Sulfotransferase 1E1 (SULT1E1), Homo sapiens

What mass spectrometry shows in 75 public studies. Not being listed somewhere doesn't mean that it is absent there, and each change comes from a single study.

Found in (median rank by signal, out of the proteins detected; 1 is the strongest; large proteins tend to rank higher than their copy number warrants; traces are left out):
* kidney organoids	#210 of 4200 (1 study)
* aortic smooth muscle cells	#290 of 5300 (1 study)
* pancreatic duct-like organoids	#710 of 5200 (2 studies, 400 to 1000)
* soleus muscle	#1100 of 5800 (1 study)
* frontal lobe	#1100 of 3000 (1 study)
* hepatocytes	#1200 of 3800 (6 studies, 1100 to 3400)
* primary hepatocytes	#1500 of 4900 (3 studies, 1100 to 2000)
* HUVEC	#1700 of 6500 (3 studies, 120 to 3600)
* HEL92.1.7 cells	#1700 of 5800 (1 study)
* umbilical vein endothelial cells	#1800 of 5600 (2 studies, 1100 to 2500)
* hepatocyte spheroids	#1500 of 3700 (1 study)
* coronary artery endothelial cells	#1600 of 3900 (2 studies, 1100 to 2100)
* liver	#1900 of 4800 (16 studies, middle half 1600 to 2200)
* choroid plexus organoids	#2200 of 6300 (1 study)
* aortic endothelial cells	#2600 of 8600 (1 study)
* liver sinusoidal endothelial cells	#2500 of 6800 (1 study)
* stem cell-derived cardiomyocyte aggregates	#2100 of 4000 (1 study)
* skin	#2400 of 5400 (1 study)
* liver spheroids	#2600 of 5900 (1 study)
* colorectal tumor	#3400 of 10000 (1 study)
* teratoma	#2000 of 3400 (1 study)
* jejunal mucosa	#2800 of 6400 (1 study)
* nasal epithelium ALI culture	#2300 of 4300 (1 study)
* nasal epithelium ALI culture (Homo sapiens with Severe acute respiratory syndrome coronavirus 2)	#2300 of 4300 (1 study)
* stem cell-derived islets	#2500 of 4700 (1 study)
* iPSC-derived cardioids	#2500 of 4600 (1 study)
* jejunal enterocytes	#2900 of 6200 (1 study)
* coronary artery smooth muscle cells	#2400 of 3800 (1 study)
* epidermis of skin equivalent	#2500 of 3700 (1 study)
* RS4;11 cells	#3200 of 5800 (1 study)
* pancreatic stroma	#3200 of 5300 (1 study)
* CD4+CCR6+ T cells	#3200 of 5000 (1 study)
* cardiac endothelial cells	#4200 of 8400 (1 study)
* Caco-2 cells	#3500 of 5200 (1 study)
* liver endothelial cells	#4600 of 8400 (1 study)
* cholangiocytes	#4500 of 7500 (1 study)
* adrenal gland	#4300 of 6300 (1 study)
* MCF10A cells	#4600 of 7400 (3 studies, 3600 to 6100)
* HepG2 cells	#4200 of 6200 (1 study)
* Huh7 cells	#6600 of 11000 (1 study)
* MDA-MB-468 cells	#6800 of 11000 (1 study)

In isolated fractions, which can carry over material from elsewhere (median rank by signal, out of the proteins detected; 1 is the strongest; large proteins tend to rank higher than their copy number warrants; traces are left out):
* HUVEC, culture medium	#330 of 3100 (1 study)
* HUVEC, extracellular matrix deposit	#420 of 1700 (1 study)
* amniotic fluid, extracellular vesicles	#1200 of 4100 (2 studies, 970 to 1400)

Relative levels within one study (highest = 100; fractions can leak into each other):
* HCC1187 cells 100, HCC1937 cells 11, BT-549 cells 11, HCC1569 cells 10, down to LCC2 cells 7
* HCC2157 cells 100, SUM185PE cells 44, HCC1599 cells 42, BT-549 cells 38, down to MDA-MB-231 cells 31
* HL-60 cells 100, HEL92.1.7 cells 44, RS4;11 cells 12
* COG-LL-355h cells 100, MOLT-13 cells 98, CCRF-SB cells 98, COG-LL-317 cells 95, down to RPMI-8402 cells 29

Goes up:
* 1% O2 vs 20% O2 for 7 days, in primary human coronary artery endothelial cells cultured for 7 days: 2.9× (n=5)
* doxycycline-induced EWSR1-FLI1 knockdown vs untreated, in human EW-1 Ewing sarcoma cells with doxycycline-inducible EWSR1-FLI1 shRNA: 4.8× (n=3)
* doxycycline-induced EWSR1-FLI1 knockdown vs untreated, in human EW-22 Ewing sarcoma cells with doxycycline-inducible EWSR1-FLI1 shRNA: 4× (n=3)
* doxycycline-induced EWSR1-FLI1 knockdown vs untreated, in human EW-24 Ewing sarcoma cells with doxycycline-inducible EWSR1-FLI1 shRNA: 1.5× (n=3)
* day 60 vs day 5 of maturation, wild type, in human iPSC-derived cardiomyocytes: quantified only in WT day 60 flat (n=3)
* day 60 vs day 5 of maturation, cTnC D65A mutant, in human iPSC-derived cardiomyocytes: 830× (n=3)
* passage 0 vs day 17 of differentiation, in human induced pluripotent stem cells differentiated into keratinocytes in culture: 3.4× (n=5)
* imatinib-resistant ImR vs parental K562, both drug-free, in human K562 chronic myeloid leukemia cells and their imatinib-resistant derivative ImR: 3.4× (n=4)
* day 34 vs day 22 of differentiation, in kidney organoids differentiated from human induced pluripotent stem cells: 3.9× (n=3)
* transformed M1B26 cells vs MCF10A cells, in FACS-sorted green-labelled human M1B26 cells (transformed MCF10A derivative) vs FACS-sorted red-labelled human MCF10A breast epithelial cells: quantified only in M1B26 alone (n=5)
* day 59 duct-like organoids vs day 13 pancreatic progenitors, in pancreatic cells differentiated in vitro from human embryonic stem cell line HUES8: 38× (n=3)

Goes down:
* 22Rv1 prostate cancer cells vs benign RWPE-1 cells, both in MEM, in human 22Rv1 prostate cancer cells vs human RWPE-1 benign prostate epithelial cells: quantified only in RWPE-1 MEM (n=3)
* term vs second trimester gestation, in extracellular vesicles isolated from human amniotic fluid: quantified only in Second trimester (n=6)
* 3D culture vs 2D culture, in human C3A hepatocellular carcinoma cells: 2.6× (n=3)
* 1% O2 for 24 h then 24 h normoxia vs healthy normoxia, in choroid plexus organoids grown from a human stem cell line: 2.4× (n=9)
* two weeks vs one week in culture, untreated, in 3D spheroids of primary human hepatocytes: 2.1× (n=3)
* JMJD5 knockout vs wild type, in human HepG2 cells: 2.1× (n=3)
* hepatocellular carcinoma tumor vs adjacent non-tumor tissue, in liver tissue from patients with hepatocellular carcinoma: 8.2× (n=124)
* hepatocellular carcinoma tumor vs matched adjacent non-tumor tissue, in liver tissue of hepatocellular carcinoma patients: 5.8× (n=8)
* autoimmune hepatitis vs metabolic dysfunction-associated steatotic liver disease, in liver tissue of adults: 1.6× (n=15)
* LNCaP prostate cancer cells vs benign RWPE-1 cells, both in MEM, in human LNCaP prostate cancer cells vs human RWPE-1 benign prostate epithelial cells: quantified only in RWPE-1 MEM (n=3)
* PC3 prostate cancer cells vs benign RWPE-1 cells, both in MEM, in human PC3 prostate cancer cells vs human RWPE-1 benign prostate epithelial cells: quantified only in RWPE-1 MEM (n=3)

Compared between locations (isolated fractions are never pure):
* immortalized HCMEC/D3 cells vs primary HBMVEC, in Homo sapiens: 13× higher (n=3)